# Drosophila melanogaster Pnn Pinin, isoform A

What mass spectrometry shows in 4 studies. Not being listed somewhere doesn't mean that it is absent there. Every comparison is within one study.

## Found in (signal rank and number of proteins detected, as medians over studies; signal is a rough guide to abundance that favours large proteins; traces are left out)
• head | rank 3400 of 5800 (2 studies, 3200 to 3600)

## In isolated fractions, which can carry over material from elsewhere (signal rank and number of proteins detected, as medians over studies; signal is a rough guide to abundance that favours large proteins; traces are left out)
• embryo, nucleus | rank 930 of 3600 (1 study)

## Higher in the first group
• Fl(2)d knockdown vs lacZ control knockdown [Drosophila S2R+ cells]: 2.9× (n=4)
• Virilizer knockdown vs lacZ control knockdown [Drosophila S2R+ cells]: 1.7× (n=4)